# Homo sapiens PHAF1, Phagosome assembly factor 1

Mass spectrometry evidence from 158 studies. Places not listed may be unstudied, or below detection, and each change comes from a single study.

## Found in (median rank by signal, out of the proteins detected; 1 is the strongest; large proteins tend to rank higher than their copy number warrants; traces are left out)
• iPSC-derived midbrain progenitor cells	rank 1300 of 6700 (1 study)
• cardiac organoids	rank 1300 of 6600 (1 study)
• thoracic aorta	rank 2200 of 6800 (1 study)
• prefrontal cortex	rank 2700 of 8500 (1 study)
• brain	rank 2000 of 4700 (3 studies, 1400 to 3800)
• parietal cortex	rank 1900 of 3700 (1 study)
• frontal cortex	rank 1900 of 3700 (3 studies, 1800 to 2600)
• platelets	rank 1900 of 3800 (2 studies, 1000 to 2800)
• organotypic epidermis	rank 2600 of 6700 (1 study)
• temporal lobe	rank 2000 of 3800 (1 study)
• temporal cortex	rank 2400 of 4800 (2 studies, 2000 to 2700)
• premotor cortex	rank 2200 of 3700 (1 study)
• heart left ventricle	rank 2600 of 5500 (1 study)
• cerebellum	rank 2100 of 3300 (1 study)
• blood outgrowth endothelial cells	rank 3300 of 8300 (1 study)
• liver endothelial cells	rank 3600 of 8400 (1 study)
• melanoma cells	rank 3400 of 7400 (1 study)
• CA1 region of hippocampus	rank 2900 of 5300 (1 study)
• occipital cortex	rank 2500 of 3800 (1 study)
• Kasumi-1 cells	rank 2700 of 4500 (1 study)
• lung endothelial cells	rank 3700 of 8500 (1 study)
• perirhinal cortex	rank 2900 of 4900 (1 study)
• cardiac endothelial cells	rank 3800 of 8400 (1 study)
• hippocampus	rank 2900 of 4700 (2 studies, 2800 to 3000)
• aortic endothelial cells	rank 3900 of 8600 (1 study)
• lentoid bodies	rank 4000 of 8700 (1 study)
• foreskin fibroblasts	rank 3600 of 7200 (1 study)
• cerebral cortex	rank 3200 of 5600 (3 studies, 2600 to 3300)
• hepatocytes	rank 2900 of 4500 (1 study)
• kidney endothelial cells	rank 4000 of 8500 (1 study)
• brain endothelial cells	rank 4000 of 8500 (1 study)
• soleus muscle	rank 3400 of 5800 (1 study)
• iPSC-derived cardiac cells	rank 3800 of 6800 (1 study)
• HEK293 cells	rank 4000 of 7700 (13 studies, middle half 3300 to 4900)
• entorhinal cortex	rank 3200 of 4800 (1 study)
• EBC-1 cells	rank 3900 of 7100 (1 study)
• HCT116 cells	rank 4300 of 8800 (4 studies, 3500 to 5800)
• PC-3 cells	rank 4200 of 7900 (2 studies, 3500 to 4800)
• dermal fibroblasts	rank 3500 of 5700 (1 study)
• T47D cells	rank 3600 of 5900 (1 study)
• Jurkat cells	rank 3900 of 6800 (3 studies, 3600 to 6000)
• white matter	rank 4000 of 6900 (1 study)
• liver	rank 4200 of 7500 (2 studies, 4100 to 4300)
• cervical squamous cell carcinoma cells	rank 3900 of 6300 (1 study)
• HUVEC	rank 4600 of 8900 (2 studies, 4000 to 5300)
• iPSC-derived dopaminergic neurons	rank 4600 of 8800 (1 study)
• MCF7 cells	rank 4400 of 7800 (5 studies, 2700 to 5300)
• Ewing sarcoma cells	rank 4300 of 7300 (1 study)
• HMC3 cells	rank 4500 of 8200 (1 study)
• pancreatic cancer cells	rank 4000 of 6300 (1 study)
• sperm	rank 4200 of 6800 (2 studies, 3300 to 5100)
• BT-474 cells	rank 4500 of 8000 (2 studies, 3400 to 5600)
• liver sinusoidal endothelial cells	rank 4200 of 6800 (1 study)
• MelJuSo cells	rank 4200 of 6700 (1 study)
• LNCaP cells	rank 4500 of 7600 (2 studies, 4300 to 4700)
• OVCAR-8 cells	rank 4100 of 6300 (2 studies, 4000 to 4200)
• GAMG cells	rank 4200 of 6600 (1 study)
• HEK293T cells	rank 4600 of 7800 (11 studies, middle half 4000 to 4900)
• myocardium	rank 4100 of 6000 (1 study)
• prostate cancer organoids	rank 4500 of 7100 (1 study)
• embryoid bodies	rank 4600 of 7200 (1 study)
• placenta barrier model	rank 4600 of 7200 (1 study)
• MIA PaCa-2 cells	rank 4200 of 6100 (1 study)
• A549 cells	rank 4900 of 8100 (7 studies, 3700 to 5700)
• NCI-H660 cells	rank 5300 of 9500 (1 study)
• COR-L24 cells	rank 5100 of 8500 (1 study)
• SW480 cells	rank 5100 of 8500 (3 studies, 4000 to 5900)
• kidney	rank 4400 of 6400 (1 study)
• HFFF-TERT fibroblasts	rank 4700 of 7000 (1 study)
• LPS141 cells	rank 4600 of 6600 (1 study)
• LX-2 cells	rank 4800 of 7300 (2 studies, 4400 to 5100)
• SK-MEL-28 cells	rank 5800 of 11000 (1 study)
• kidney tubular epithelial cells	rank 5400 of 9200 (1 study)
• HFFF-TERT fibroblasts (Homo sapiens with Vaccinia virus)	rank 4800 of 7200 (1 study)
• MDA-MB-468 cells	rank 5900 of 11000 (1 study)
• induced neurons	rank 5300 of 8700 (2 studies, 4500 to 6200)
• U2OS cells	rank 5500 of 9300 (2 studies, 5400 to 5700)
• skin organoid epidermis	rank 4800 of 7100 (1 study)
• HFFF-TERT fibroblasts (Homo sapiens with human cytomegalovirus)	rank 4900 of 7300 (1 study)
• OPM-2 cells	rank 5200 of 8100 (1 study)
• HMy2.C1R cells	rank 5100 of 7700 (1 study)
• SH-SY5Y cells	rank 5300 of 8200 (2 studies, 4300 to 6400)
• induced pluripotent stem cells	rank 5100 of 7500 (2 studies, 4900 to 5300)
• lung	rank 5800 of 9800 (2 studies, 5800 to 5900)
• LP-1 cells	rank 5300 of 8100 (1 study)
• PANC-1 cells	rank 5500 of 8400 (1 study)
• OCI-Ly1 cells	rank 5300 of 7900 (1 study)
• colorectal tumor	rank 6000 of 10000 (1 study)
• DLD-1 cells	rank 5300 of 7800 (2 studies, 4400 to 6200)
• MEG-01 cells	rank 5200 of 7400 (1 study)
• Flp-In 293 cells	rank 5300 of 7700 (1 study)
• A375 cells	rank 5400 of 8100 (3 studies, 5200 to 5700)
• Flp-In T-REx 293 cells	rank 5500 of 8300 (1 study)
• IMR-90 cells	rank 5500 of 8100 (1 study)
• endothelial colony forming cells	rank 5600 of 8300 (1 study)
• MDA-MB-231 cells	rank 6000 of 9500 (2 studies, 5900 to 6100)
• T-REx-293 cells	rank 5800 of 8900 (1 study)
• 1321N1 cells	rank 6500 of 11000 (1 study)
• lymphoma cell lines	rank 6000 of 9100 (1 study)
• HEK293 Flp-In cells	rank 5800 of 8400 (1 study)
• HepG2 cells	rank 6000 of 8900 (2 studies, 5700 to 6400)
• LS180 cells	rank 6700 of 11000 (1 study)
• HAP1 cells	rank 6200 of 9000 (2 studies, 6000 to 6500)
• iPSC-derived macrophages	rank 6300 of 9100 (1 study)
• D283 Med cells	rank 6400 of 9600 (1 study)
• Huh7 cells	rank 6900 of 11000 (1 study)
• iPSC-derived cardiomyocytes	rank 7100 of 11000 (1 study)

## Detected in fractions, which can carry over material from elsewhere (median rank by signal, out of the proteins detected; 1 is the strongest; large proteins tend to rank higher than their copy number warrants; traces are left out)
• angular gyrus, sarkosyl-insoluble fraction	rank 1200 of 7500 (1 study)

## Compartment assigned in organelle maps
• cytosol	HEK293 cells, SGBS adipocytes
• actin cytoskeleton, cytosol	HEK293 cells
• Golgi apparatus (UniProt gives cytoplasm and preautophagosomal structure)	iNeurons

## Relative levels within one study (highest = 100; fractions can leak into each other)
• MCF7 cells 100, LCC2 cells 82, HCC1187 cells 61, HCC70 cells 53, down to SK-BR-3 cells 36
• T47D cells 100, MDA-MB-157 cells 96, HCC1419 cells 84, MCF7 cells 77, down to BT-20 cells 27
• HCC1599 cells 100, MDA-MB-453 cells 89, HCC2157 cells 84, MDA-MB-231 cells 75, down to SUM185PE cells 45
• foreskin fibroblasts 100, embryoid bodies 59, induced pluripotent stem cells 49
• COG-LL-394h cells 100, RPMI-8402 cells 92, TALL-104 cells 86, REH cells 86, down to 697 cells 33

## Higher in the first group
• TGS1 knockdown vs control shRNA [human acute myeloid leukaemia cells]: 1.8× (n=3)
• cortical organoids (IDMA medium) vs undifferentiated iPSCs [10-week cortical organoids differentiated from human induced pluripotent stem cells vs human induced pluripotent stem cells (UCLiOO017-A-1 line)]: quantified only in IDMA organoid (n=3)
• embryoid body differentiation vs undifferentiated stem cells [embryoid bodies differentiated from human H9 embryonic stem cells vs human H9 embryonic stem cells]: 1.3× (n=3)
• chronic heat stress 39 °C for 4 days vs 37 °C, Hsp90β knockout [human HEK293T cells]: 1.5× (n=3)
• narciclasine (24 h) vs DMSO [human HMC3 microglial cells]: 2.1× (n=3)
• Torin2 (24 h) vs DMSO [human HMC3 microglial cells]: 1.7× (n=3)
• serum starvation (0.01% FBS, 1 day) vs complete medium [proliferative early-passage human IMR90 lung fibroblasts]: 1.7× (n=3)
• day 1 vs day 0 of neuronal differentiation [H9 human embryonic stem cells differentiating into induced neurons by NGN2 induction]: 1.4× (n=2)
• day 2 vs day 0 of neuronal differentiation [H9 human embryonic stem cells differentiating into induced neurons by NGN2 induction]: 1.6× (n=2)
• day 4 vs day 0 of neuronal differentiation [H9 human embryonic stem cells differentiating into induced neurons by NGN2 induction]: 2.3× (n=2)
• day 6 vs day 0 of neuronal differentiation [H9 human embryonic stem cells differentiating into induced neurons by NGN2 induction]: 2.5× (n=2); this study has 3 more such comparisons
• day 7 of neuronal induction vs undifferentiated iPSCs [human iPSC-derived cells carrying doxycycline-inducible NGN2, cultured feeder-free]: 4.4× (n=3)
• day 14 of neuronal induction vs undifferentiated iPSCs [human iPSC-derived cells carrying doxycycline-inducible NGN2, cultured feeder-free]: 4.4× (n=3)
• day 60 vs day 5 of maturation, wild type [human iPSC-derived cardiomyocytes]: 31× (n=3)
• day 3 of neuronal differentiation vs undifferentiated iPSCs [human KOLF2.1J iPSCs differentiated into neurons in culture]: 1.7× (n=5)
• day 7 of neuronal differentiation vs undifferentiated iPSCs [human KOLF2.1J iPSCs differentiated into neurons in culture]: 1.8× (n=5)
• day 10 of neuronal differentiation vs undifferentiated iPSCs [human KOLF2.1J iPSCs differentiated into neurons in culture]: 1.8× (n=5)
• day 14 of neuronal differentiation vs undifferentiated iPSCs [human KOLF2.1J iPSCs differentiated into neurons in culture]: 2.1× (n=5); this study has 2 more such comparisons
• STARD7 shRNA knockdown vs control shRNA [human MCF7 breast cancer cells]: 1.8× (n=3)
• tamoxifen-resistant (TAMR) cells with 4-hydroxytamoxifen vs parental cells in normal medium [human MCF7 breast cancer cells]: 1.6× (n=3)
• palbociclib (7 days) vs DMSO, in serum-containing medium [human MDA-MB-231 breast cancer cells]: 1.4× (n=2)
• RMC-7977 (168 h) vs DMSO [human PANC-1 pancreatic cancer cells]: 1.6× (n=3)
• day 3 vs day 0 of neuronal induction, 2D culture [human ReNcell neural stem cells differentiated into neurons]: 1.6× (n=2)
• day 8 vs day 0 of neuronal induction, 2D culture [human ReNcell neural stem cells differentiated into neurons]: 2.1× (n=2)
• day 18 vs day 0 of neuronal induction, 2D culture [human ReNcell neural stem cells differentiated into neurons]: 2× (n=2)
• day 18 vs day 0 of neuronal induction, 3D culture [human ReNcell neural stem cells differentiated into neurons]: 1.3× (n=2)

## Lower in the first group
• adrenocortical tumour vs normal adrenal tissue [adrenal gland tissue from children]: 1.6× (n=32)
• EBV infection (2 days) vs uninfected [primary B cells isolated from human peripheral blood and cultured]: 1.5× (n=3)
• EBV infection (4 days) vs uninfected [primary B cells isolated from human peripheral blood and cultured]: 1.9× (n=3)
• c9+FTLD-TDP vs healthy control [brain tissue from human donors]: 1.7× (n=10)
• DMAC1 knockout vs wild type [human HEK293T cells]: quantified only in wild type (n=3)
• DMAG-17 (3 days) vs untreated [proliferative early-passage human IMR90 lung fibroblasts]: 1.9× (n=3)
• iPSC 201B7 vs parental dermal fibroblasts [human induced pluripotent stem cells 201B7 vs human dermal fibroblasts HDF1388 in culture]: 1.7× (n=3)
• day 60 vs day 5 of maturation, cTnC D65A mutant [human iPSC-derived cardiomyocytes]: 21× (n=3)
• LNCaP prostate cancer cells vs benign RWPE-1 cells, both in MEM [human LNCaP prostate cancer cells vs human RWPE-1 benign prostate epithelial cells]: 1.6× (n=3)
• MPP8 knockout vs non-targeting control [human SK-N-BE2 neuroblastoma cells expressing Cas9]: quantified only in NTC control (n=3)

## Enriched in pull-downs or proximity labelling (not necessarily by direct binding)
• HA-miniTurboID-DPP9 pull-down vs DPP9 knockout cells without bait [streptavidin pull-downs of biotinylated proteins from human HEK293 DPP9 knockout Flp-In T-REx cells]: quantified only in mTB-DPP9 bait (n=3)
• HA-miniTurboID-DPP9 S730A pull-down vs cells without bait, both with thapsigargin [streptavidin pull-downs of biotinylated proteins from human HEK293 DPP9 knockout Flp-In T-REx cells]: 47× (n=2)

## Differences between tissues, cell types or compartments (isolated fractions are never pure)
• density fraction 4 (endo-lysosomal-enriched EVs) vs fraction 1 (plasma membrane-enriched EVs) [extracellular vesicles isolated by density gradient from postmortem brain tissue of individuals with Alzheimer's disease]: 2.6× higher (n=8)
• membrane/organelle fraction vs cytosol, resting cells [Homo sapiens CD4+ T cells]: 2.2× lower (n=3)
• fibroblasts vs iPSCs [Homo sapiens]: 2.1× higher (n=3)